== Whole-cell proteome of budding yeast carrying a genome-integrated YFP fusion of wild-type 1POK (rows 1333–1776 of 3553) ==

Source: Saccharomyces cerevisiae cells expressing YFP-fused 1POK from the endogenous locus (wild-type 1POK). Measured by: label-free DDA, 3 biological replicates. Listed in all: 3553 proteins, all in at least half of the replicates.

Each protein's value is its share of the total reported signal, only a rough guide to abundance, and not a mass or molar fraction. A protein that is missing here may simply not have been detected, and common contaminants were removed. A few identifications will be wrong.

rank,symbol,protein,amount (ppm)
1333,RPL36A,Large ribosomal subunit protein eL36A,100
1334,RPP1B,Large ribosomal subunit protein P1B,100
1335,TLG2,t-SNARE affecting a late Golgi compartment protein 2,100
1336,RRS1,Regulator of ribosome biosynthesis,100
1337,ENT1,Epsin-1,100
1338,RGD2,Rho-GTPase-activating protein RGD2,100
1339,MSS51,"Protein MSS51, mitochondrial",100
1340,LEO1,RNA polymerase-associated protein LEO1,100
1341,GON7,EKC/KEOPS complex subunit GON7,100
1342,EAP1,Protein EAP1,100
1343,LEC1,PX domain-containing protein LEC1,100
1344,PGA2,Processing of GAS1 and ALP protein 2,100
1345,ABF1,ARS-binding factor 1,100
1346,UBP15,Ubiquitin carboxyl-terminal hydrolase 15,100
1347,YGL041W-A,"Uncharacterized protein YGL041W-A, mitochondrial",100
1348,BNA6,Nicotinate-nucleotide pyrophosphorylase [carboxylating],100
1349,NIC96,Nucleoporin NIC96,100
1350,SCP1,Transgelin,100
1351,MRD1,Multiple RNA-binding domain-containing protein 1,100
1352,YVH1,Tyrosine-protein phosphatase YVH1,100
1353,EFR3,Protein EFR3,99
1354,BUD27,Bud site selection protein 27,99
1355,AAT1,"Aspartate aminotransferase, mitochondrial",99
1356,MET7,Folylpolyglutamate synthase,99
1357,CCC1,Protein CCC1,99
1358,YPT1,GTP-binding protein YPT1,99
1359,NUP82,Nucleoporin NUP82,99
1360,OST3,Dolichyl-diphosphooligosaccharide--protein glycosyltransferase subunit 3,99
1361,CKB1,Casein kinase II subunit beta,99
1362,UFD4,Ubiquitin fusion degradation protein 4,99
1363,YJL068C,S-formylglutathione hydrolase,99
1364,PRS1,Ribose-phosphate pyrophosphokinase 1,98
1365,AHA1,Hsp90 co-chaperone AHA1,98
1366,COY1,Protein CASP,98
1367,OSH2,Oxysterol-binding protein homolog 2,98
1368,NUP145,Nucleoporin NUP145,98
1369,CCR4,CCR4-Not complex 3'-5'-exoribonuclease subunit Ccr4,98
1370,ACL4,Assembly chaperone of RPL4,98
1371,COG4,Conserved oligomeric Golgi complex subunit 4,98
1372,BRE1,E3 ubiquitin-protein ligase BRE1,98
1373,TOS1,"Probable circularly permuted 1,3-beta-glucanase TOS1",98
1374,SWA2,Auxilin-like clathrin uncoating factor SWA2,98
1375,ADP1,Probable ATP-dependent permease,98
1376,MHP1,MAP-homologous protein 1,98
1377,CHO2,Phosphatidylethanolamine N-methyltransferase,97
1378,VPS27,Vacuolar protein sorting-associated protein 27,97
1379,NOC4,Nucleolar complex protein 4,97
1380,ARD1,N-terminal acetyltransferase A complex catalytic subunit ARD1,97
1381,COX13,"Cytochrome c oxidase subunit 13, mitochondrial",97
1382,RPC34,DNA-directed RNA polymerase III subunit RPC6,97
1383,HIS5,Histidinol-phosphate aminotransferase,96
1384,IML2,Inclusion body clearance protein IML2,96
1385,RAD27,Flap endonuclease 1,96
1386,SWI6,Regulatory protein SWI6,96
1387,GYL1,Probable GTPase-activating protein GYL1,96
1388,OSM1,Fumarate reductase 2,96
1389,GPA1,Guanine nucleotide-binding protein alpha-1 subunit,96
1390,FPR4,FK506-binding protein 4,96
1391,DBP8,ATP-dependent RNA helicase DBP8,96
1392,ZNG1,Zinc-regulated GTPase metalloprotein activator 1,95
1393,RSC2,Chromatin structure-remodeling complex subunit RSC2,95
1394,TAH11,Cell division cycle protein CDT1,95
1395,GSH1,Glutamate--cysteine ligase,95
1396,DOT5,Peroxiredoxin DOT5,95
1397,PLP2,Phosducin-like protein 2,95
1398,PRC1,Carboxypeptidase Y,95
1399,GRX5,"Monothiol glutaredoxin-5, mitochondrial",95
1400,PIN4,RNA-binding protein PIN4,95
1401,VPS29,Vacuolar protein sorting-associated protein 29,94
1402,YMC1,Mitochondrial glycine transporter YMC1,94
1403,UBX5,UBX domain-containing protein 5,94
1404,ADE8,Phosphoribosylglycinamide formyltransferase,94
1405,KAP114,Importin subunit beta-5,94
1406,MON2,Protein MON2,94
1407,MFT1,THO complex subunit MFT1,94
1408,BDF1,Bromodomain-containing factor 1,94
1409,RTC3,Restriction of telomere capping protein 3,94
1410,YIR035C,Uncharacterized oxidoreductase YIR035C,93
1411,MIX17,Mitochondrial intermembrane space cysteine motif-containing protein MIX17,93
1412,PBR1,Uncharacterized oxidoreductase YNL181W,93
1413,SYH1,SMY2 homolog 2,93
1414,SPE1,Ornithine decarboxylase,93
1415,GLO2,"Hydroxyacylglutathione hydrolase, cytoplasmic isozyme",93
1416,TRM5,tRNA (guanine(37)-N(1))-methyltransferase,93
1417,HSL1,Probable serine/threonine-protein kinase HSL1,93
1418,MSN5,Protein MSN5,92
1419,TFG2,Transcription initiation factor IIF subunit beta,92
1420,MED4,Mediator of RNA polymerase II transcription subunit 4,92
1421,MOT2,General negative regulator of transcription subunit 4,92
1422,ADD66,Proteasome assembly chaperone 2,92
1423,PTA1,Pre-tRNA-processing protein PTA1,92
1424,MRPL1,Large ribosomal subunit protein uL1m,91
1425,PAC10,Prefoldin subunit 3,91
1426,CEG1,mRNA-capping enzyme subunit alpha,91
1427,TUB3,Tubulin alpha-3 chain,91
1428,ATF2,Alcohol O-acetyltransferase 2,91
1429,COG8,Conserved oligomeric Golgi complex subunit 8,91
1430,DYN2,"Dynein light chain 1, cytoplasmic",91
1431,TIM8,Mitochondrial import inner membrane translocase subunit TIM8,91
1432,TAO3,Cell morphogenesis protein PAG1,91
1433,PAP1,Poly(A) polymerase,91
1434,MET10,Sulfite reductase [NADPH] flavoprotein component,91
1435,FOL2,GTP cyclohydrolase 1,91
1436,TIM54,Mitochondrial import inner membrane translocase subunit TIM54,91
1437,CCA1,"CCA tRNA nucleotidyltransferase, mitochondrial",91
1438,CTT1,Catalase T,91
1439,CPR7,Peptidyl-prolyl cis-trans isomerase CYP7,91
1440,NYV1,Vacuolar v-SNARE NYV1,91
1441,CTS1,Endochitinase,91
1442,OCH1,"Initiation-specific alpha-1,6-mannosyltransferase",90
1443,RRP46,Exosome complex component RRP46,90
1444,IVY1,Protein IVY1,90
1445,TMA46,Translation machinery-associated protein 46,90
1446,RRP43,Exosome complex component RRP43,90
1447,POM152,Nucleoporin POM152,90
1448,ZRT1,Zinc-regulated transporter 1,90
1449,MGM101,Mitochondrial genome maintenance protein MGM101,90
1450,ALD3,Aldehyde dehydrogenase [NAD(P)+] 2,90
1451,TRM82,tRNA (guanine-N(7)-)-methyltransferase non-catalytic subunit TRM82,89
1452,VHS2,Protein VHS2,89
1453,CYR1,Adenylate cyclase,89
1454,BCH1,Protein BCH1,89
1455,TMA20,Translation machinery-associated protein 20,89
1456,DSD1,D-serine dehydratase,89
1457,CPA1,Carbamoyl phosphate synthase arginine-specific small chain,89
1458,MCX1,"ATP-dependent clpX-like chaperone, mitochondrial",89
1459,RPL39,Large ribosomal subunit protein eL39,89
1460,CEX1,Cytoplasmic export protein 1,89
1461,LIP5,"Lipoyl synthase, mitochondrial",89
1462,PUF3,mRNA-binding protein PUF3,88
1463,MRP1,Small ribosomal subunit protein mS43,88
1464,SDS23,Protein SDS23,88
1465,SER33,D-3-phosphoglycerate dehydrogenase 2,88
1466,DBP6,ATP-dependent RNA helicase DBP6,88
1467,YML6,Large ribosomal subunit protein uL4m,88
1468,RET3,Coatomer subunit zeta,88
1469,EXO84,Exocyst complex component EXO84,88
1470,YLR413W,Cell membrane protein YLR413W,88
1471,CSL4,Exosome complex component CSL4,88
1472,BNA7,Kynurenine formamidase,88
1473,BUR6,Negative cofactor 2 complex subunit alpha,88
1474,RSM28,Small ribosomal subunit protein mS46,88
1475,SMC1,Structural maintenance of chromosomes protein 1,87
1476,YJR096W,Uncharacterized oxidoreductase YJR096W,87
1477,ERV41,ER-derived vesicles protein ERV41,87
1478,ARF2,ADP-ribosylation factor 2,87
1479,RSC58,Chromatin structure-remodeling complex protein RSC58,87
1480,YRB30,Ran-specific GTPase-activating protein 30,87
1481,RPL7A,Large ribosomal subunit protein uL30A,87
1482,YMR130W,Uncharacterized protein YMR130W,87
1483,SPE2,S-adenosylmethionine decarboxylase proenzyme,87
1484,MRPL13,Large ribosomal subunit protein mL50,87
1485,PBS2,MAP kinase kinase PBS2,87
1486,PMT2,Dolichyl-phosphate-mannose--protein mannosyltransferase 2,86
1487,HPM1,Histidine protein methyltransferase 1,86
1488,CBP6,Cytochrome B pre-mRNA-processing protein 6,86
1489,NOC3,Nucleolar complex-associated protein 3,86
1490,ADI1,Acireductone dioxygenase,86
1491,UBR1,E3 ubiquitin-protein ligase UBR1,86
1492,YMR295C,Uncharacterized protein YMR295C,86
1493,DTD1,D-aminoacyl-tRNA deacylase,86
1494,RAT1,5'-3' exoribonuclease 2,86
1495,GNT1,Glucose N-acetyltransferase 1,86
1496,TRM44,tRNA (uracil-O(2)-)-methyltransferase,86
1497,MRPL40,Large ribosomal subunit protein uL24m,85
1498,RPL33B,Large ribosomal subunit protein eL33B,85
1499,SEC8,Exocyst complex component SEC8,85
1500,HIS6,1-(5-phosphoribosyl)-5-[(5-phosphoribosylamino)methylideneamino] imidazole-4-carboxamide isomerase,85
1501,AVL9,Late secretory pathway protein AVL9,85
1502,RFA2,Replication factor A protein 2,85
1503,YCK1,Casein kinase I homolog 1,85
1504,RBA50,RNA polymerase II-associated protein RBA50,84
1505,YNL208W,Uncharacterized protein YNL208W,84
1506,KRR1,KRR1 small subunit processome component,84
1507,PMU1,Probable phosphoglycerate mutase PMU1,84
1508,FSH2,Family of serine hydrolases 2,84
1509,SYT1,Arf guanine nucleotide exchange factor SYT1,84
1510,RTT106,Histone chaperone RTT106,84
1511,HSP42,Heat shock protein 42,84
1512,RRP6,Exosome complex exonuclease RRP6,84
1513,MRPL50,Large ribosomal subunit protein bL9m,84
1514,NUP49,Nucleoporin NUP49/NSP49,84
1515,LCB1,Serine palmitoyltransferase 1,83
1516,AIM36,"Altered inheritance of mitochondria protein 36, mitochondrial",83
1517,VAN1,Mannan polymerase I complex VAN1 subunit,83
1518,PPH22,Serine/threonine-protein phosphatase PP2A-2 catalytic subunit,83
1519,RQC1,Ribosome quality control complex subunit 1,83
1520,FAR10,Factor arrest protein 10,83
1521,STB3,Protein STB3,83
1522,SEC5,Exocyst complex component SEC5,83
1523,VPS35,Vacuolar protein sorting-associated protein 35,83
1524,MSP1,Outer mitochondrial transmembrane helix translocase,83
1525,VPS60,Vacuolar protein-sorting-associated protein 60,83
1526,NCB2,Negative cofactor 2 complex subunit beta,83
1527,YRB2,Ran-specific GTPase-activating protein 2,82
1528,IAH1,Isoamyl acetate-hydrolyzing esterase,82
1529,SEC10,Exocyst complex component SEC10,82
1530,IMP4,U3 small nucleolar ribonucleoprotein protein IMP4,82
1531,SIS2,Phosphopantothenoylcysteine decarboxylase subunit SIS2,82
1532,COQ9,"Ubiquinone biosynthesis protein COQ9, mitochondrial",82
1533,POL1,DNA polymerase alpha catalytic subunit A,82
1534,MNN1,"Alpha-1,3-mannosyltransferase MNN1",82
1535,MRP4,Small ribosomal subunit protein uS2m,82
1536,TFG1,Transcription initiation factor IIF subunit alpha,82
1537,RCF2,"Respiratory supercomplex factor 2, mitochondrial",82
1538,HRD3,ERAD-associated E3 ubiquitin-protein ligase component HRD3,82
1539,SNF1,Carbon catabolite-derepressing protein kinase,81
1540,MIC19,MICOS complex subunit MIC19,81
1541,BET1,Protein transport protein BET1,81
1542,MRPL15,Large ribosomal subunit protein mL57,81
1543,PNO1,Pre-rRNA-processing protein PNO1,81
1544,RRP45,Exosome complex component RRP45,81
1545,ERV46,ER-derived vesicles protein ERV46,81
1546,HRB1,Serine/arginine (SR)-type shuttling mRNA binding protein HRB1,81
1547,MOG1,Nuclear import protein MOG1,81
1548,RBK1,Ribokinase,81
1549,SEC2,Rab guanine nucleotide exchange factor SEC2,81
1550,DSE4,"Glucan endo-1,3-beta-D-glucosidase 1",81
1551,SAP185,SIT4-associating protein SAP185,81
1552,MNS1,"Endoplasmic reticulum mannosyl-oligosaccharide 1,2-alpha-mannosidase",81
1553,NUT2,Mediator of RNA polymerase II transcription subunit 10,80
1554,NUT1,Mediator of RNA polymerase II transcription subunit 5,80
1555,TAF9,SAGA complex/transcription factor TFIID complex subunit TAF9,80
1556,SOP4,Protein SOP4,80
1557,OCA1,Putative tyrosine-protein phosphatase OCA1,80
1558,WTM2,Transcriptional modulator WTM2,80
1559,RPL21B,Large ribosomal subunit protein eL21B,80
1560,BNA3,Probable kynurenine--oxoglutarate transaminase BNA3,80
1561,FYV8,Protein FYV8,80
1562,DIM1,Dimethyladenosine transferase,80
1563,DPH2,2-(3-amino-3-carboxypropyl)histidine synthase subunit 2,80
1564,ITC1,Imitation switch two complex protein 1,80
1565,RAI1,Decapping nuclease RAI1,80
1566,HAT2,Histone acetyltransferase type B subunit 2,80
1567,SST2,Protein SST2,80
1568,KTR6,Mannosyltransferase KTR6,80
1569,SPT8,SAGA complex subunit SPT8,80
1570,PHO91,Low-affinity phosphate transporter PHO91,80
1571,TAF12,SAGA complex/transcription factor TFIID complex subunit TAF12,80
1572,GAS3,"Probable 1,3-beta-glucanosyltransferase GAS3",80
1573,MYO3,Myosin-3,80
1574,CBP3,"Protein CBP3, mitochondrial",80
1575,SGD1,Suppressor of glycerol defect protein 1,79
1576,TRM112,Multifunctional methyltransferase subunit TRM112,79
1577,APL4,AP-1 complex subunit gamma-1,79
1578,PAM1,Protein PAM1,79
1579,PBY1,Probable tubulin--tyrosine ligase PBY1,79
1580,RRP14,Ribosomal RNA-processing protein 14,79
1581,ARL1,ADP-ribosylation factor-like protein 1,79
1582,AOS1,DNA damage tolerance protein RHC31,79
1583,TAE1,Alpha N-terminal protein methyltransferase 1,79
1584,LEM3,Phospholipid-transporting ATPase accessory subunit LEM3,79
1585,STT4,Phosphatidylinositol 4-kinase STT4,79
1586,ROT2,Glucosidase 2 subunit alpha,79
1587,GRX7,Monothiol glutaredoxin-7,79
1588,YHR127W,Uncharacterized protein YHR127W,78
1589,RPL15A,Large ribosomal subunit protein eL15A,78
1590,YMR31,"Alpha-ketoglutarate dehydrogenase subunit 4, mitochondrial",78
1591,PNP1,Purine nucleoside phosphorylase,78
1592,UBC9,SUMO-conjugating enzyme UBC9,78
1593,ATG42,Vacuolar serine-type carboxypeptidase ATG42,78
1594,TOP1,DNA topoisomerase 1,78
1595,UTP8,U3 small nucleolar RNA-associated protein 8,78
1596,SMD1,Small nuclear ribonucleoprotein Sm D1,78
1597,YJU3,Monoglyceride lipase,77
1598,VTA1,Vacuolar protein sorting-associated protein VTA1,77
1599,YOR1,Oligomycin resistance ATP-dependent permease YOR1,77
1600,RDL2,"Thiosulfate sulfurtransferase RDL2, mitochondrial",77
1601,MRPL4,Large ribosomal subunit protein uL29m,77
1602,RRP42,Exosome complex component RRP42,77
1603,RNA14,mRNA 3'-end-processing protein RNA14,77
1604,NAN1,NET1-associated nuclear protein 1,77
1605,FAB1,1-phosphatidylinositol 3-phosphate 5-kinase FAB1,77
1606,NOP53,Ribosome biogenesis protein NOP53,77
1607,OPI10,Protein OPI10,77
1608,INO80,Chromatin-remodeling ATPase INO80,77
1609,NIP7,60S ribosome subunit biogenesis protein NIP7,77
1610,PMR1,Calcium-transporting ATPase 1,77
1611,RFC4,Replication factor C subunit 4,77
1612,TIM10,Mitochondrial import inner membrane translocase subunit TIM10,77
1613,BUG1,Binder of USO1 and GRH1 protein 1,77
1614,NUP157,Nucleoporin NUP157,76
1615,ALD2,Aldehyde dehydrogenase [NAD(P)+] 1,76
1616,SIN4,Mediator of RNA polymerase II transcription subunit 16,76
1617,GDH2,NAD-specific glutamate dehydrogenase,76
1618,SMC3,Structural maintenance of chromosomes protein 3,76
1619,STE24,CAAX prenyl protease 1,76
1620,CAB2,Phosphopantothenate--cysteine ligase CAB2,76
1621,OPI1,Transcriptional repressor OPI1,76
1622,RIM1,"Single-stranded DNA-binding protein RIM1, mitochondrial",76
1623,SPC110,Spindle pole body component 110,75
1624,PRE1,Proteasome subunit beta type-4,75
1625,UTP7,U3 small nucleolar RNA-associated protein 7,75
1626,MSC3,Meiotic sister-chromatid recombination protein 3,75
1627,NUC1,Mitochondrial nuclease,75
1628,CDC9,DNA ligase 1,75
1629,BUD20,Bud site selection protein 20,75
1630,DOM34,Protein DOM34,75
1631,CKS1,Cyclin-dependent kinases regulatory subunit,75
1632,SRP21,Signal recognition particle subunit SRP21,75
1633,TAN1,tRNA acetyltransferase TAN1,75
1634,BUD23,18S rRNA (guanine(1575)-N(7))-methyltransferase,75
1635,SBA1,Co-chaperone protein SBA1,74
1636,DUT1,Deoxyuridine 5'-triphosphate nucleotidohydrolase,74
1637,YGR017W,Uncharacterized protein YGR017W,74
1638,DOG2,2-deoxyglucose-6-phosphate phosphatase 2,74
1639,ATP11,"Protein ATP11, mitochondrial",74
1640,RQC2,Ribosome quality control complex subunit 2,74
1641,MRPL17,Large ribosomal subunit protein mL46,74
1642,SNL1,HSP70 co-chaperone SNL1,74
1643,GAD1,Glutamate decarboxylase,74
1644,CDC42,Cell division control protein 42,73
1645,YFR006W,Uncharacterized peptidase YFR006W,73
1646,IGO2,mRNA stability protein IGO2,73
1647,RSM19,Small ribosomal subunit protein uS19m,73
1648,HCA4,ATP-dependent RNA helicase HCA4,73
1649,KEL3,Kelch repeat-containing protein 3,73
1650,TIM11,"ATP synthase subunit e, mitochondrial",73
1651,CAB1,Pantothenate kinase CAB1,73
1652,KAP120,Importin beta-like protein KAP120,73
1653,LSB3,LAS seventeen-binding protein 3,73
1654,HBS1,Elongation factor 1 alpha-like protein,73
1655,FKS3,"1,3-beta-glucan synthase component FKS3",73
1656,HEM14,Protoporphyrinogen oxidase,73
1657,MRPL20,Large ribosomal subunit protein mL58,73
1658,CTR86,Ataxin-10 homolog,73
1659,DOT6,Transcriptional regulatory protein DOT6,73
1660,UBC7,Ubiquitin-conjugating enzyme E2 7,72
1661,VRP1,Verprolin,72
1662,DAP1,Damage response protein 1,72
1663,SSO1,Protein SSO1,72
1664,LRP1,Exosome complex protein LRP1,72
1665,PDR5,Pleiotropic ABC efflux transporter of multiple drugs,72
1666,HSM3,DNA mismatch repair protein HSM3,72
1667,RAD51,DNA repair protein RAD51,72
1668,NNR2,ATP-dependent (S)-NAD(P)H-hydrate dehydratase,72
1669,PBA1,Proteasome chaperone 1,72
1670,EMP24,Endosomal protein P24B,72
1671,VPS21,Vacuolar protein sorting-associated protein 21,71
1672,IMP3,U3 small nucleolar ribonucleoprotein protein IMP3,71
1673,GTS1,Protein GTS1,71
1674,AST1,Protein AST1,71
1675,CDC34,Ubiquitin-conjugating enzyme E2-34 kDa,71
1676,RSC3,Chromatin structure-remodeling complex protein RSC3,71
1677,RXT2,Transcriptional regulatory protein RXT2,71
1678,HIF1,HAT1-interacting factor 1,71
1679,UBX4,UBX domain-containing protein 4,71
1680,PNC1,Nicotinamidase,71
1681,RRP7,Ribosomal RNA-processing protein 7,71
1682,RDH54,DNA repair and recombination protein RDH54,70
1683,TFB3,RNA polymerase II transcription factor B subunit 3,70
1684,QNS1,Glutamine-dependent NAD(+) synthetase,70
1685,YGP1,Protein YGP1,70
1686,YHM2,Citrate/oxoglutarate carrier protein,70
1687,AFG1,Protein AFG1,70
1688,MRPS8,Small ribosomal subunit protein uS8m,70
1689,CDC31,Cell division control protein 31,70
1690,SGT1,Protein SGT1,70
1691,OSH6,Oxysterol-binding protein homolog 6,70
1692,LTP1,Low molecular weight phosphotyrosine protein phosphatase,70
1693,ISW2,ISWI chromatin-remodeling complex ATPase ISW2,70
1694,UTP9,U3 small nucleolar RNA-associated protein 9,70
1695,MSW1,"Tryptophan--tRNA ligase, mitochondrial",69
1696,LAA1,AP-1 accessory protein LAA1,69
1697,MNN11,"Probable alpha-1,6-mannosyltransferase MNN11",69
1698,YPL245W,Uncharacterized protein YPL245W,69
1699,DCP1,mRNA-decapping enzyme subunit 1,69
1700,GCN3,Translation initiation factor eIF2B subunit alpha,69
1701,ACF2,"Glucan endo-1,3-beta-D-glucosidase 2",69
1702,DAD3,DASH complex subunit DAD3,69
1703,TMA16,Translation machinery-associated protein 16,69
1704,IPI3,Pre-rRNA-processing protein IPI3,69
1705,BOI2,BEM1-interacting protein 2,69
1706,MTR10,mRNA transport regulator MTR10,69
1707,VMA22,Vacuolar ATPase assembly protein VMA22,69
1708,PIK1,Phosphatidylinositol 4-kinase PIK1,69
1709,APL3,AP-2 complex subunit alpha,69
1710,SEH1,Nucleoporin SEH1,69
1711,EMC4,ER membrane protein complex subunit 4,69
1712,SLC1,1-acyl-sn-glycerol-3-phosphate acyltransferase,69
1713,TAF10,SAGA complex/transcription factor TFIID complex subunit TAF10,69
1714,SHE2,SWI5-dependent HO expression protein 2,69
1715,MEF1,"Elongation factor G, mitochondrial",69
1716,GCD14,tRNA (adenine(58)-N(1))-methyltransferase catalytic subunit TRM61,68
1717,YCR090C,UPF0587 protein YCR090C,68
1718,KEL2,Kelch repeat-containing protein 2,68
1719,DIG1,Down-regulator of invasive growth 1,68
1720,PTK2,Serine/threonine-protein kinase PTK2/STK2,68
1721,SOF1,Protein SOF1,68
1722,AGE2,ADP-ribosylation factor GTPase-activating protein effector protein 2,68
1723,BRX1,Ribosome biogenesis protein BRX1,68
1724,SED5,Integral membrane protein SED5,68
1725,SEC6,Exocyst complex component SEC6,68
1726,GRX4,Monothiol glutaredoxin-4,68
1727,GDB1,Glycogen debranching enzyme,68
1728,UTP11,U3 small nucleolar RNA-associated protein 11,68
1729,OST5,Dolichyl-diphosphooligosaccharide--protein glycosyltransferase subunit OST5,68
1730,RAS1,Ras-like protein 1,68
1731,TYW1,S-adenosyl-L-methionine-dependent tRNA 4-demethylwyosine synthase,68
1732,HAT1,Histone acetyltransferase type B catalytic subunit,68
1733,SNC1,Synaptobrevin homolog 1,68
1734,YOS9,Protein OS-9 homolog,68
1735,GSH2,Glutathione synthetase GSH2,68
1736,RRP8,25S rRNA (adenine(645)-N(1))-methyltransferase,68
1737,KTI12,Protein KTI12,68
1738,NCA2,Nuclear control of ATPase protein 2,68
1739,BOI1,BEM1-interacting protein 1,68
1740,ECM32,Putative ATP-dependent RNA helicase ECM32,68
1741,DUO1,DASH complex subunit DUO1,68
1742,MGR3,Mitochondrial inner membrane i-AAA protease supercomplex subunit MGR3,67
1743,MRX12,MIOREX complex component 12,67
1744,IGO1,mRNA stability protein IGO1,67
1745,PYK2,Pyruvate kinase 2,67
1746,RPL24A,Large ribosomal subunit protein eL24A,67
1747,RRP9,Ribosomal RNA-processing protein 9,67
1748,SCY1,Protein kinase-like protein SCY1,67
1749,STE20,Serine/threonine-protein kinase STE20,67
1750,KTR3,Probable mannosyltransferase KTR3,67
1751,TRM732,tRNA (32-2'-O)-methyltransferase regulator TRM732,67
1752,COQ5,"2-methoxy-6-polyprenyl-1,4-benzoquinol methylase, mitochondrial",67
1753,VOA1,V0 assembly protein 1,67
1754,SEC62,Translocation protein SEC62,66
1755,IST1,Vacuolar protein sorting-associated protein IST1,66
1756,MSH2,DNA mismatch repair protein MSH2,66
1757,ADD37,Alpha1-proteinase inhibitor-degradation deficient protein 37,66
1758,NSA2,Ribosome biogenesis protein NSA2,66
1759,OSH7,Oxysterol-binding protein homolog 7,66
1760,VPS5,Vacuolar protein sorting-associated protein 5,66
1761,LOS1,Exportin-T,66
1762,GNA1,Glucosamine 6-phosphate N-acetyltransferase,66
1763,ENT5,Epsin-5,66
1764,YBL055C,Deoxyribonuclease Tat-D,66
1765,SKG6,Protein SKG6,66
1766,TDA3,Putative oxidoreductase TDA3,66
1767,FAP7,Adenylate kinase isoenzyme 6 homolog FAP7,66
1768,GPI16,GPI transamidase component GPI16,66
1769,MRPS28,Small ribosomal subunit protein uS15m,66
1770,DRS2,Phospholipid-transporting ATPase DRS2,66
1771,RET1,DNA-directed RNA polymerase III subunit RPC2,65
1772,UBP12,Ubiquitin carboxyl-terminal hydrolase 12,65
1773,ATP17,"ATP synthase subunit f, mitochondrial",65
1774,TOH1,"Probable circularly permuted 1,3-beta-glucanase YJL171C",65
1775,RPS9A,Small ribosomal subunit protein uS4A,65
1776,MYO4,Myosin-4,65